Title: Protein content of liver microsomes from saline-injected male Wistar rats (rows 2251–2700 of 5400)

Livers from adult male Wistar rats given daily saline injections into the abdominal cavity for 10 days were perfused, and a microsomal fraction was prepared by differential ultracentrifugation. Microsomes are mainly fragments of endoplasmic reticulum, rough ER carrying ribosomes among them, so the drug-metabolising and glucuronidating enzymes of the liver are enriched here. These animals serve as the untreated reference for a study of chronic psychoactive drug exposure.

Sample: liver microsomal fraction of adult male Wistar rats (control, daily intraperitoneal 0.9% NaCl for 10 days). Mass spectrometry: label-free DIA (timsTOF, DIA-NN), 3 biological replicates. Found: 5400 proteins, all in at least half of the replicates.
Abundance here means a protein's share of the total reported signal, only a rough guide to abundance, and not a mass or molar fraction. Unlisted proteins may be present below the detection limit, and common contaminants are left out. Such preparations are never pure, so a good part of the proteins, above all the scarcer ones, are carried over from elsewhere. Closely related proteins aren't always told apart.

- Fam234a Protein FAM234A | 43 ppm
- Dolk dolichol kinase | 43 ppm
- Itgb5 Integrin beta | 43 ppm
- Gtpbp4 Nucleolar GTP-binding protein 1 | 43 ppm
- Alg10b Dol-P-Glc:Glc(2)Man(9)GlcNAc(2)-PP-Dol alpha-1,2-glucosyltransferase | 43 ppm
- Aldoart2 Fructose-bisphosphate aldolase | 43 ppm
- Gpr107 Protein GPR107 | 43 ppm
- Med21 Mediator of RNA polymerase II transcription subunit 21 | 43 ppm
- Oxa1l OXA1L, mitochondrial inner membrane protein | 43 ppm
- Timm23-ps8 Mitochondrial import inner membrane translocase subunit TIM23 | 43 ppm
- Abhd16a Phosphatidylserine lipase ABHD16A | 43 ppm
- Adgre5 Adhesion G protein-coupled receptor E5 | 43 ppm
- Oplah 5-oxoprolinase | 43 ppm
- Lgals1 Galectin-1 | 43 ppm
- Vti1b Vesicle transport through interaction with t-SNAREs homolog 1B | 43 ppm
- Mrpl18 Large ribosomal subunit protein uL18m | 43 ppm
- Itga9 Integrin subunit alpha 9 | 43 ppm
- Ecm1 Extracellular matrix protein 1 | 43 ppm
- Prelp Prolargin | 43 ppm
- Isoc2a Isochorismatase domain containing 2A | 43 ppm
- Uqcc3 Ubiquinol-cytochrome-c reductase complex assembly factor 3 | 43 ppm
- Tsnax Translin-associated protein X | 43 ppm
- Enpep Aminopeptidase | 43 ppm
- Ldlr Low-density lipoprotein receptor | 43 ppm
- Golim4 Golgi integral membrane protein 4 | 43 ppm
- Acss2 Propionate--CoA ligase | 43 ppm
- Wdr26 WD repeat-containing protein 26 | 43 ppm
- Xylt2 Xylosyltransferase 2 | 43 ppm
- AABR07061001.1 Ig-like domain-containing protein | 43 ppm
- Gpd2 Glycerol-3-phosphate dehydrogenase, mitochondrial | 43 ppm
- Tpmt Thiopurine S-methyltransferase | 43 ppm
- Slc38a4 Sodium-coupled neutral amino acid transporter 4 | 42 ppm
- Clec4f C-type lectin domain family 4 member F | 42 ppm
- Pid1 PTB-containing, cubilin and LRP1-interacting protein | 42 ppm
- Lcat Phosphatidylcholine-sterol acyltransferase | 42 ppm
- Cbx1 Chromobox 1 | 42 ppm
- Selenos Selenoprotein S | 42 ppm
- Repin1 DNA-binding protein REPIN1 | 42 ppm
- Gstp1 Glutathione S-transferase P | 42 ppm
- Nans N-acetylneuraminate-9-phosphate synthase | 42 ppm
- Sorl1 Sortilin-related receptor | 42 ppm
- Bcap29 B-cell receptor-associated protein | 42 ppm
- Dhrs4 Dehydrogenase/reductase SDR family member 4 | 42 ppm
- A0ABK0L356 Ig-like domain-containing protein | 42 ppm
- Rtn4ip1 Reticulon 4 interacting protein 1 | 42 ppm
- A0ABK0M355 Ig-like domain-containing protein | 42 ppm
- Lsm14a LSM14A mRNA processing body assembly factor | 42 ppm
- Smpd4 Sphingomyelin phosphodiesterase 4 | 42 ppm
- Mpo Myeloperoxidase | 42 ppm
- Creld1 Protein disulfide isomerase Creld1 | 42 ppm
- Galk1 Galactokinase | 42 ppm
- Ascc3 Activating signal cointegrator 1 complex subunit 3 | 42 ppm
- Coq7 NADPH-dependent 3-demethoxyubiquinone 3-hydroxylase, mitochondrial | 42 ppm
- Anxa7 Annexin | 42 ppm
- Nras GTPase NRas | 42 ppm
- Nadk2 NAD kinase 2, mitochondrial | 42 ppm
- Aoc3 Amine oxidase [copper-containing] 3 | 42 ppm
- Plaa Phospholipase A-2-activating protein | 42 ppm
- Snu13l1 NHP2-like protein 1 | 42 ppm
- Slc26a1 Sulfate anion transporter 1 | 42 ppm
- Eif2s2 Eukaryotic translation initiation factor 2 subunit 2 | 41 ppm
- Slc44a1 Choline transporter-like protein 1 | 41 ppm
- Paqr7 Progestin and adipoQ receptor family member 7 | 41 ppm
- Tmem120a Transmembrane protein 120A | 41 ppm
- Kcmf1 E3 ubiquitin-protein ligase KCMF1 | 41 ppm
- Abracl Costars family protein ABRACL | 41 ppm
- Alg3 Dol-P-Man:Man(5)GlcNAc(2)-PP-Dol alpha-1,3-mannosyltransferase | 41 ppm
- Gxylt1 Glucoside xylosyltransferase 1 | 41 ppm
- Slc38a3 Sodium-coupled neutral amino acid transporter 3 | 41 ppm
- Col6a6 Collagen type VI alpha 6 chain | 41 ppm
- Tmem53 Transmembrane protein 53 | 41 ppm
- Col6a1 Collagen alpha-1(VI) chain | 41 ppm
- Ythdc2 3'-5' RNA helicase YTHDC2 | 41 ppm
- Gna13 Guanine nucleotide-binding protein subunit alpha-13 | 41 ppm
- Lima1 LIM domain and actin-binding protein 1 | 41 ppm
- Ccdc22 Coiled-coil domain-containing protein 22 | 41 ppm
- Decr2 Peroxisomal 2,4-dienoyl-CoA reductase [(3E)-enoyl-CoA-producing] | 41 ppm
- Tut7 RNA uridylyltransferase | 41 ppm
- Uchl5 Ubiquitin carboxyl-terminal hydrolase | 41 ppm
- Aldh1b1 Aldehyde dehydrogenase X, mitochondrial | 41 ppm
- Cbs Cystathionine beta-synthase | 41 ppm
- Ubac2 Ubiquitin-associated domain-containing protein 2 | 41 ppm
- Pecam1 Platelet endothelial cell adhesion molecule | 41 ppm
- Ap3d1 AP-3 complex subunit delta-1 | 40 ppm
- Lysmd3 LysM and putative peptidoglycan-binding domain-containing protein 3 | 40 ppm
- Osbpl8 Oxysterol-binding protein | 40 ppm
- Cmc2 COX assembly mitochondrial protein | 40 ppm
- Clpx ATP-dependent clpX-like chaperone, mitochondrial | 40 ppm
- Nup210 Nuclear pore membrane glycoprotein 210 | 40 ppm
- Tmem11 Transmembrane protein 11, mitochondrial | 40 ppm
- Eif2a Eukaryotic translation initiation factor 2A | 40 ppm
- Serpind1 Heparin cofactor 2 | 40 ppm
- Fdx1 Adrenodoxin, mitochondrial | 40 ppm
- Abcd4 ATP binding cassette subfamily D member 4 | 40 ppm
- Ttgn1 Trans-Golgi network integral membrane protein TGN38 | 40 ppm
- Med14 Mediator of RNA polymerase II transcription subunit 14 | 40 ppm
- Tufm Elongation factor Tu, mitochondrial | 40 ppm
- Get1 Guided entry of tail-anchored proteins factor 1 | 40 ppm
- Sqstm1 Sequestosome-1 | 40 ppm
- Apcs Serum amyloid P-component | 40 ppm
- Rhod Ras homolog family member D | 40 ppm
- Ide Insulin-degrading enzyme | 40 ppm
- Kctd12 Potassium channel tetramerization domain containing 12 | 40 ppm
- Iqgap1 IQ motif containing GTPase activating protein 1 | 40 ppm
- Cd44 CD44 antigen | 40 ppm
- Ppan Peter pan homolog | 40 ppm
- Gpx4 Phospholipid hydroperoxide glutathione peroxidase | 40 ppm
- Zdhhc21 Palmitoyltransferase | 40 ppm
- Gpat4 Glycerol-3-phosphate acyltransferase 4 | 40 ppm
- Grpel1 GrpE protein homolog 1, mitochondrial | 40 ppm
- Chchd7 Coiled-coil-helix-coiled-coil-helix domain-containing protein 7 | 40 ppm
- Cfhr2 Complement factor H-related 2 | 40 ppm
- Acbd4 Acyl-CoA-binding domain-containing protein 4 | 40 ppm
- Gba2 Non-lysosomal glucosylceramidase | 40 ppm
- Ecsit Evolutionarily conserved signaling intermediate in Toll pathway, mitochondrial | 40 ppm
- Arfgef2 Brefeldin A-inhibited guanine nucleotide-exchange protein 2 | 40 ppm
- Rbm19 RNA binding motif protein 19 | 40 ppm
- Cdv3 Protein CDV3 homolog | 40 ppm
- Srp14 Signal recognition particle 14 kDa protein | 39 ppm
- Cd180 CD180 molecule | 39 ppm
- P2rx4 P2X purinoceptor 4 | 39 ppm
- Sidt2 SID1 transmembrane family member 2 | 39 ppm
- Flot2 Flotillin | 39 ppm
- Srebf1 Sterol regulatory element-binding protein 1 | 39 ppm
- Csrp1 Cysteine and glycine-rich protein 1 | 39 ppm
- Hgsnat Heparan-alpha-glucosaminide N-acetyltransferase | 39 ppm
- Lman2l Lectin, mannose-binding 2-like | 39 ppm
- Mrps33 Small ribosomal subunit protein mS33 | 39 ppm
- Sco1 Synthesis of cytochrome C oxidase 1 | 39 ppm
- Diaph1 Protein diaphanous homolog 1 | 39 ppm
- Wdr91 WD repeat-containing protein 91 | 39 ppm
- Chpt1 Cholinephosphotransferase 1 | 39 ppm
- Acy1a Aminoacylase-1A | 39 ppm
- Wdr1 WD repeat-containing protein 1 | 39 ppm
- Papss2 3'-phosphoadenosine 5'-phosphosulfate synthase 2 | 39 ppm
- Txnrd1 Thioredoxin reductase 1, cytoplasmic | 39 ppm
- Fam8a1 Family with sequence similarity 8, member A1 | 39 ppm
- Tdo2 Tryptophan 2,3-dioxygenase | 39 ppm
- Adh6 Alcohol dehydrogenase 6 | 39 ppm
- Cfhr2l1 Cfh protein | 39 ppm
- Mfap1a Microfibrillar-associated protein 1A like 1 | 39 ppm
- Lmf2 Lipase maturation factor 2 | 39 ppm
- Itga2b Integrin alpha-IIb | 39 ppm
- Pmm2 Phosphomannomutase | 39 ppm
- Glod4 Glyoxalase domain-containing protein 4 | 39 ppm
- Poglut3 Protein O-glucosyltransferase 3 | 39 ppm
- Klkb1 Plasma kallikrein | 39 ppm
- C20h6orf89 Similar to human chromosome 6 open reading frame 89 | 39 ppm
- Cutal CutA divalent cation tolerance homolog-like | 39 ppm
- Atic Bifunctional purine biosynthesis protein ATIC | 39 ppm
- Mindy1 Ubiquitin carboxyl-terminal hydrolase MINDY-1 | 39 ppm
- Thoc3 THO complex subunit 3 | 39 ppm
- Epb42 Protein 4.2 | 39 ppm
- Ago1 Protein argonaute-1 | 38 ppm
- Mrpl58 Large ribosomal subunit protein mL62 | 38 ppm
- Bmp2k BMP-2 inducible kinase | 38 ppm
- Atad1 Outer mitochondrial transmembrane helix translocase | 38 ppm
- CYP2J4 Cytochrome P450 2J4 | 38 ppm
- Nhlrc2 NHL repeat-containing protein 2 | 38 ppm
- Eif2s3 Eukaryotic translation initiation factor 2 subunit 3, X-linked | 38 ppm
- Snap23 Synaptosomal-associated protein 23 | 38 ppm
- Pi4k2b Phosphatidylinositol 4-kinase type 2-beta | 38 ppm
- Ibtk Inhibitor of Bruton tyrosine kinase | 38 ppm
- Ranbp10 RAN binding protein 10 | 38 ppm
- Spty2d1 Protein SPT2 homolog | 38 ppm
- Micu3 Calcium uptake protein 3, mitochondrial | 38 ppm
- Masp2 MBL associated serine protease 2 | 38 ppm
- Vps4a Vacuolar protein sorting-associated protein 4A | 38 ppm
- Scly Selenocysteine lyase | 38 ppm
- C1h19orf12 Similar to human chromosome 19 open reading frame 12 | 38 ppm
- Wdr5 WD repeat-containing protein 5 | 38 ppm
- Phykpl 5-phosphohydroxy-L-lysine phospho-lyase | 38 ppm
- Pdcd6ip Programmed cell death 6-interacting protein | 38 ppm
- Ftsj3 pre-rRNA 2'-O-ribose RNA methyltransferase FTSJ3 | 38 ppm
- LOC120100609 Alpha-amylase | 38 ppm
- Wwp1 NEDD4-like E3 ubiquitin-protein ligase WWP1 | 38 ppm
- Pigo Phosphatidylinositol glycan anchor biosynthesis, class O | 38 ppm
- A0ABK0L0G0 Ig-like domain-containing protein | 38 ppm
- Pofut1 GDP-fucose protein O-fucosyltransferase 1 | 38 ppm
- Adi1 Acireductone dioxygenase | 38 ppm
- Slc25a4 ADP/ATP translocase 1 | 38 ppm
- Ahsa1 Activator of 90 kDa heat shock protein ATPase homolog 1 | 38 ppm
- Pnpla8 Calcium-independent phospholipase A2-gamma | 38 ppm
- Elovl5 Very long chain fatty acid elongase 5 | 38 ppm
- Bid BH3-interacting domain death agonist | 38 ppm
- Ap3b1 AP-3 complex subunit beta | 38 ppm
- Tmem38b Trimeric intracellular cation channel type B | 37 ppm
- Eppk1 Epiplakin 1 | 37 ppm
- Ank1 Ankyrin 1 | 37 ppm
- Cluh Clustered mitochondria protein homolog | 37 ppm
- Aldh5a1 Succinate-semialdehyde dehydrogenase, mitochondrial | 37 ppm
- Agpat3 1-acylglycerol-3-phosphate O-acyltransferase 3 | 37 ppm
- C1r Complement C1r subcomponent | 37 ppm
- Atp8a1 Phospholipid-transporting ATPase | 37 ppm
- Sepsecs O-phosphoseryl-tRNA(Sec) selenium transferase | 37 ppm
- Cog6 Conserved oligomeric Golgi complex subunit 6 | 37 ppm
- Ubqln2 Ubiquilin 2 | 37 ppm
- Parva Alpha-parvin | 37 ppm
- Fndc3a Fibronectin type-III domain-containing protein 3A | 37 ppm
- Abhd2 Monoacylglycerol lipase ABHD2 | 37 ppm
- Naxd ATP-dependent (S)-NAD(P)H-hydrate dehydratase | 37 ppm
- Ak4 Adenylate kinase 4, mitochondrial | 37 ppm
- Hras GTPase HRas | 37 ppm
- Vps45 Vacuolar protein sorting-associated protein 45 | 37 ppm
- Acot2 Acyl-coenzyme A thioesterase 2, mitochondrial | 37 ppm
- Tmx4 Thioredoxin-related transmembrane protein 4 | 37 ppm
- Phka2 Phosphorylase b kinase regulatory subunit | 37 ppm
- Aldh1a3 Retinaldehyde dehydrogenase 3 | 37 ppm
- Rhot2 Mitochondrial Rho GTPase 2 | 37 ppm
- Farsb Phenylalanine--tRNA ligase beta subunit | 37 ppm
- Nap1l1 Nucleosome assembly protein 1-like 1 | 37 ppm
- Sult2a6 Sulfotransferase 2A6 | 37 ppm
- Wdr77 Methylosome protein WDR77 | 37 ppm
- Bckdk Branched-chain alpha-ketoacid dehydrogenase kinase | 37 ppm
- Trabd TraB domain containing | 37 ppm
- Abca8 ATP binding cassette subfamily A member 8 | 37 ppm
- Mrpl57 Mitochondrial ribosomal protein L57 | 37 ppm
- Cers6 Ceramide synthase 6 | 37 ppm
- Gpc4 Glypican 4 | 36 ppm
- Cast Calpastatin | 36 ppm
- Wdfy1 WD repeat and FYVE domain-containing protein 1 | 36 ppm
- Idh3a Isocitrate dehydrogenase [NAD] subunit alpha, mitochondrial | 36 ppm
- Scarb1 Scavenger receptor class B member 1 | 36 ppm
- Tspan9 Tetraspanin-9 | 36 ppm
- Mcpt8 Mast cell protease 8 | 36 ppm
- Gars1 Glycine--tRNA ligase | 36 ppm
- Amt Aminomethyltransferase | 36 ppm
- Tbl3 Transducin beta-like protein 3 | 36 ppm
- Elmod2 ELMO domain containing 2 | 36 ppm
- Atp6v0a2 V-type proton ATPase subunit a | 36 ppm
- Arl8a ADP-ribosylation factor like GTPase 8A | 36 ppm
- Nedd4 E3 ubiquitin-protein ligase | 36 ppm
- Clcn4 Chloride channel protein | 36 ppm
- Phka1 Phosphorylase b kinase regulatory subunit | 36 ppm
- Pex6 Peroxisomal ATPase PEX6 | 36 ppm
- Pfdn4 Prefoldin subunit 4 | 36 ppm
- Chd4 Chromodomain-helicase-DNA-binding protein 4 | 36 ppm
- Bag1 BAG family molecular chaperone regulator 1 | 36 ppm
- Aqr RNA helicase aquarius | 36 ppm
- Aldoa Fructose-bisphosphate aldolase A | 36 ppm
- Zdhhc5 Palmitoyltransferase ZDHHC5 | 36 ppm
- Fbln5 Fibulin-5 | 36 ppm
- Agk Acylglycerol kinase, mitochondrial | 36 ppm
- Tmem245 Transmembrane protein 245 | 36 ppm
- Pigs GPI-anchor transamidase component PIGS | 36 ppm
- Kif5b Kinesin-1 heavy chain | 36 ppm
- Synj2bp Synaptojanin-2-binding protein | 36 ppm
- Slc20a2 Sodium-dependent phosphate transporter 2 | 36 ppm
- Rab3gap2 Rab3 GTPase-activating protein non-catalytic subunit | 36 ppm
- Rpl7l1 Ribosomal protein L7-like 1 | 36 ppm
- Hmbs Porphobilinogen deaminase | 36 ppm
- Tmem106b Transmembrane protein 106B | 36 ppm
- Mrps14 Mitochondrial ribosomal protein S14 | 36 ppm
- Ccdc28a Coiled-coil domain containing 28A | 36 ppm
- Sec23ip SEC23-interacting protein | 36 ppm
- Steap3 Metalloreductase STEAP3 | 36 ppm
- Timm44 Mitochondrial import inner membrane translocase subunit TIM44 | 35 ppm
- Vsig4 V-set and immunoglobulin domain containing 4 | 35 ppm
- Prps2 Ribose-phosphate pyrophosphokinase 2 | 35 ppm
- Clns1a Methylosome subunit pICln | 35 ppm
- Xpo1 Exportin-1 | 35 ppm
- F11 Coagulation factor XI | 35 ppm
- Mlf2 Myeloid leukemia factor 2 | 35 ppm
- Gna11 Guanine nucleotide-binding protein subunit alpha | 35 ppm
- Cobll1 Cordon-bleu WH2 repeat protein-like 1 | 35 ppm
- S1pr1 Sphingosine 1-phosphate receptor 1 | 35 ppm
- Mbd2 Methyl-CpG binding domain protein 2 | 35 ppm
- Cul3 Cullin-3 | 35 ppm
- Tollip Toll-interacting protein | 35 ppm
- Arfrp1 ADP-ribosylation factor-related protein 1 | 35 ppm
- Serinc3 Serine incorporator 3 | 35 ppm
- Ola1 Obg-like ATPase 1 | 35 ppm
- Nop9 NOP9 nucleolar protein | 35 ppm
- Abca2 ATP-binding cassette sub-family A member 2 | 35 ppm
- Dsg2 Desmoglein 2 | 35 ppm
- Med13 Mediator of RNA polymerase II transcription subunit 13 | 35 ppm
- Ctsh Pro-cathepsin H | 35 ppm
- Cse1l Exportin-2 | 35 ppm
- Abhd15 Abhydrolase domain containing 15 | 35 ppm
- Cald1 Non-muscle caldesmon | 35 ppm
- Rala Ras-related protein Ral-A | 35 ppm
- Glyctk Glycerate kinase | 35 ppm
- Agfg2 ArfGAP with FG repeats 2 | 35 ppm
- Ccar2 Cell cycle and apoptosis regulator 2 | 35 ppm
- Nmt1 Glycylpeptide N-tetradecanoyltransferase 1 | 35 ppm
- Twf1 Twinfilin-1 | 35 ppm
- Slc66a2 Solute carrier family 66 member 2 | 35 ppm
- Tmx3 protein disulfide-isomerase | 35 ppm
- Pex13 Peroxisomal membrane protein PEX13 | 35 ppm
- Ostm1 Osteoclastogenesis associated transmembrane protein 1 | 35 ppm
- Ctcf Transcriptional repressor CTCF | 35 ppm
- Dgat2 Acyltransferase | 35 ppm
- Tmem9b TMEM9 domain family, member B | 35 ppm
- Psen2 Presenilin-2 | 35 ppm
- Apoo MICOS complex subunit | 35 ppm
- Polr2d RNA polymerase II subunit D | 35 ppm
- Tmub1 Transmembrane and ubiquitin-like domain-containing protein 1 | 35 ppm
- Itprid2 ITPR interacting domain containing 2 | 35 ppm
- Cs Citrate synthase | 34 ppm
- Tex54 Testis expressed 54 | 34 ppm
- Ptpn6 Tyrosine-protein phosphatase non-receptor type | 34 ppm
- Mrpl48 Mitochondrial ribosomal protein L48 | 34 ppm
- Tmem179b Transmembrane protein 179B | 34 ppm
- B3galt1 Hexosyltransferase | 34 ppm
- Kiaa1671 KIAA1671 homolog | 34 ppm
- Fcgr2 Low affinity immunoglobulin gamma Fc region receptor II | 34 ppm
- Dhrs7b Dehydrogenase/reductase SDR family member 7B | 34 ppm
- Trim14 Trim14 protein | 34 ppm
- Sdr42e1 Short chain dehydrogenase/reductase family 42E, member 1 | 34 ppm
- Itch E3 ubiquitin-protein ligase | 34 ppm
- Xab2 Pre-mRNA-splicing factor SYF1 | 34 ppm
- Ppif Peptidyl-prolyl cis-trans isomerase F, mitochondrial | 34 ppm
- Mettl9 Methyltransferase 9, His-X-His N1(pi)-histidine | 34 ppm
- Itga5 Integrin subunit alpha 5 | 34 ppm
- Atp6ap1 ATPase H+ transporting accessory protein 1 | 34 ppm
- Itgam Integrin subunit alpha D | 34 ppm
- Gstt1 Glutathione S-transferase theta-1 | 34 ppm
- Orai1 Calcium release-activated calcium channel protein 1 | 34 ppm
- Napsa Napsin A aspartic peptidase | 34 ppm
- Chchd10 Coiled-coil-helix-coiled-coil-helix domain containing 10 | 34 ppm
- Mtrex Mtr4 exosome RNA helicase | 34 ppm
- Pum2 Pumilio RNA-binding family member 2 | 34 ppm
- Hnrnpll Heterogeneous nuclear ribonucleoprotein L-like | 34 ppm
- Rhot1 Mitochondrial Rho GTPase | 34 ppm
- Mrpl27 Mitochondrial ribosomal protein L27 | 34 ppm
- Npc2 NPC intracellular cholesterol transporter 2 | 34 ppm
- Gemin6 Gem-associated protein 6 | 34 ppm
- Slc2a9 Solute carrier family 2 member 9 | 34 ppm
- Xaf1 XIAP associated factor 1 | 34 ppm
- A0ABK0LMD1 Ig-like domain-containing protein | 34 ppm
- Pex16 Peroxisomal membrane protein PEX16 | 34 ppm
- Sec16a Protein transport protein sec16 | 34 ppm
- Cd48 CD48 antigen | 34 ppm
- Nampt Nicotinamide phosphoribosyltransferase | 33 ppm
- Ndufaf2 NADH:ubiquinone oxidoreductase complex assembly factor 2 | 33 ppm
- Dtnb Dystrobrevin beta | 33 ppm
- Hccs Holocytochrome c-type synthase | 33 ppm
- Sult1c3 Sulfotransferase | 33 ppm
- Atxn2 Ataxin 2 | 33 ppm
- Creg1 Cellular repressor of E1A-stimulated genes 1 | 33 ppm
- Bnip1 Vesicle transport protein SEC20 | 33 ppm
- Lgals8 Galectin | 33 ppm
- Cyfip2 Cytoplasmic FMR1-interacting protein | 33 ppm
- Echdc2 Enoyl CoA hydratase domain containing 2 | 33 ppm
- Tprg1l Tumor protein p63-regulated gene 1-like protein | 33 ppm
- Ptgr3 15-oxoprostaglandin 13-reductase | 33 ppm
- Isoc1 Isochorismatase domain-containing protein 1 | 33 ppm
- Mob4 MOB-like protein phocein | 33 ppm
- Prkab1 5'-AMP-activated protein kinase subunit beta-1 | 33 ppm
- Sh3bgrl2 SH3 domain-binding glutamic acid-rich-like protein | 33 ppm
- Cd38 ADP-ribosyl cyclase/cyclic ADP-ribose hydrolase 1 | 33 ppm
- Slc46a1 Proton-coupled folate transporter | 33 ppm
- Serpinb6a Serpin B6 | 33 ppm
- Gfus GDP-L-fucose synthase | 33 ppm
- Dpp7 Dipeptidyl peptidase 2 | 33 ppm
- Akap1 A-kinase anchoring protein 1 | 33 ppm
- ENSRNOG00000067603 Ig-like domain-containing protein | 33 ppm
- Habp2 Factor VII-activating protease | 33 ppm
- Lypla1 Acyl-protein thioesterase 1 | 33 ppm
- Ccdc86 Coiled-coil domain-containing protein 86 | 33 ppm
- Hdhd3 Haloacid dehalogenase-like hydrolase domain-containing protein 3 | 33 ppm
- Cemip2 hyaluronoglucosaminidase | 33 ppm
- Krr1 KRR1 small subunit processome component | 33 ppm
- Vps35l VPS35 endosomal protein-sorting factor-like | 33 ppm
- Vps26a Vacuolar protein sorting-associated protein 26A | 33 ppm
- Rab4a Ras-related protein Rab-4A | 33 ppm
- Atp7a Copper-transporting ATPase 1 | 33 ppm
- Cxadr Coxsackievirus and adenovirus receptor homolog | 33 ppm
- Glrx3 Glutaredoxin-3 | 33 ppm
- Bbox1 Gamma-butyrobetaine dioxygenase | 33 ppm
- Ctsl Procathepsin L | 33 ppm
- Tgfbi Transforming growth factor-beta-induced protein ig-h3 | 33 ppm
- Lratd2 LRAT domain containing 2 | 33 ppm
- A0ABK0LCT6 SH3 domain-binding glutamic acid-rich-like protein 1 | 33 ppm
- Poglut1 Protein O-glucosyltransferase 1 | 33 ppm
- Crtap Cartilage associated protein | 32 ppm
- Utrn Utrophin | 32 ppm
- A0ABK0LHW2 Ig-like domain-containing protein | 32 ppm
- Larp1b La ribonucleoprotein 1B | 32 ppm
- Sin3a Paired amphipathic helix protein Sin3a | 32 ppm
- Eif2b2 Translation initiation factor eIF2B subunit beta | 32 ppm
- Ebag9 Receptor-binding cancer antigen expressed on SiSo cells | 32 ppm
- H3-3b Histone H3.3 | 32 ppm, detected in 2 of 3
- Pdgfrb Platelet-derived growth factor receptor beta | 32 ppm
- Tmem63b Transmembrane protein 63B | 32 ppm
- Mx1 MX dynamin like GTPase 1 | 32 ppm
- Mrpl16 Large ribosomal subunit protein uL16m | 32 ppm
- Cnpy4 Canopy FGF signaling regulator 4 | 32 ppm
- Spart Spartin | 32 ppm
- Zdhhc15 Palmitoyltransferase ZDHHC15 | 32 ppm
- Cul2 Cullin 2 | 32 ppm
- Coa3 Cytochrome c oxidase assembly factor 3 | 32 ppm
- Nip7 60S ribosome subunit biogenesis protein NIP7 homolog | 32 ppm
- Elmo3 Engulfment and cell motility protein 3 | 32 ppm
- Lrat Lecithin retinol acyltransferase | 32 ppm
- Usp7 Ubiquitin carboxyl-terminal hydrolase 7 | 32 ppm
- Ptgr2 Prostaglandin reductase 2 | 32 ppm
- Nup93 Nuclear pore complex protein Nup93 | 32 ppm
- Lcp1 Lymphocyte cytosolic protein 1 | 32 ppm
- Kpna4 Importin subunit alpha | 32 ppm
- Ppp2cb Serine/threonine-protein phosphatase 2A catalytic subunit beta isoform | 32 ppm
- Ptpa Serine/threonine-protein phosphatase 2A activator | 32 ppm
- Cox15 Cytochrome c oxidase assembly homolog COX15 | 32 ppm
- Rraga Ras-related GTP-binding protein A | 32 ppm
- Zc3h11a C3H1-type domain-containing protein | 32 ppm
- Ptprd protein-tyrosine-phosphatase | 32 ppm
- Myo1b Unconventional myosin-Ib | 32 ppm
- Rig1 RNA helicase | 32 ppm
- Mfsd8 Major facilitator superfamily domain containing 8 | 32 ppm
- Eif4g1 Eukaryotic translation initiation factor 4 gamma 1, pseudogene 1 | 32 ppm
- Snx3 Sorting nexin-3 | 32 ppm
- Chmp4b Charged multivesicular body protein 4B | 32 ppm
- Slc26a11 Solute carrier family 26 member 11 | 32 ppm
- Dhx58 RNA helicase | 32 ppm
- Rbfox2 RNA binding protein fox-1 homolog 2 | 31 ppm
- Mrps18c Glycerol-3-phosphate acyltransferase 3 | 31 ppm
- Atp2c1 Calcium-transporting ATPase | 31 ppm
- Skic3 SKI3 subunit of superkiller complex | 31 ppm
- Aspg asparaginase | 31 ppm
- Trim21 RING-type E3 ubiquitin transferase | 31 ppm
- Cpne1 Copine-1 | 31 ppm
- Ythdf3 YTH domain-containing family protein | 31 ppm
- Cnot1 CCR4-NOT transcription complex, subunit 1 | 31 ppm
- Slc9a6 Sodium/hydrogen exchanger 6 | 31 ppm
- Vps4b vesicle-fusing ATPase | 31 ppm
- Yme1l1 YME1-like 1 ATPase | 31 ppm
- Slc12a4 Solute carrier family 12 member 4 | 31 ppm
- Srp19 Signal recognition particle 19 kDa protein | 31 ppm
- Rheb GTP-binding protein Rheb | 31 ppm
- Acp1 Low molecular weight phosphotyrosine protein phosphatase | 31 ppm
- Ghdc GH3 domain containing | 31 ppm
- Tagln2 Transgelin-2 | 31 ppm
- Pik3c2a Phosphatidylinositol 4-phosphate 3-kinase C2 domain-containing subunit alpha | 31 ppm
- Timm10b Mitochondrial import inner membrane translocase subunit Tim10 B | 31 ppm
- Hars1 Histidine--tRNA ligase, cytoplasmic | 31 ppm
- Ctnnd1 Catenin delta 1 | 31 ppm
- Rpa3 Replication protein A3 | 31 ppm
- Slc10a5 Sodium/bile acid cotransporter 5 | 31 ppm
- Farp1 FERM, ARHGEF and pleckstrin domain-containing protein 1 | 31 ppm
- Hrgl1 Histidine-rich glycoprotein | 31 ppm
- Mcfd2 Multiple coagulation factor deficiency protein 2 homolog | 31 ppm
- Plin2 Perilipin | 31 ppm
- Tars2 Threonine--tRNA ligase, mitochondrial | 31 ppm
- Sec22a Vesicle-trafficking protein SEC22a | 31 ppm
- Gpr155 G protein-coupled receptor 155 | 31 ppm
- Lbp Lipopolysaccharide-binding protein | 31 ppm
- Mfsd5 Molybdate-anion transporter | 31 ppm
- A0ABK0LLE7 Ig-like domain-containing protein | 31 ppm
- Ik Protein Red | 31 ppm
- Akr1e2 1,5-anhydro-D-fructose reductase | 31 ppm